Transcription antitermination protein NusB (nusB), Bordetella pertussis [Q7VTN3]

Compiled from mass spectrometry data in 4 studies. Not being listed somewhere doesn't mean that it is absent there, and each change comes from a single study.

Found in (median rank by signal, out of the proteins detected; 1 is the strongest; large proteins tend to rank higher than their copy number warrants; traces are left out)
* cultured cells | rank 500 of 1500 (4 studies, 300 to 730)

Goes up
* hfq deletion vs wild type, both in iron-depleted medium — Bordetella pertussis Tohama I cultured in Steiner-Scholte medium — 1.7-fold (n=4)

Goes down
* iron-depleted vs iron-replete medium, wild type — Bordetella pertussis Tohama I cultured in Steiner-Scholte medium — 1.7-fold (n=4)
* JN1 rplN 5'-UTR mutant vs wild type — TCA-precipitated culture supernatant of Bordetella pertussis Tohama I grown in Stainer-Scholte medium — 1.6-fold (n=3)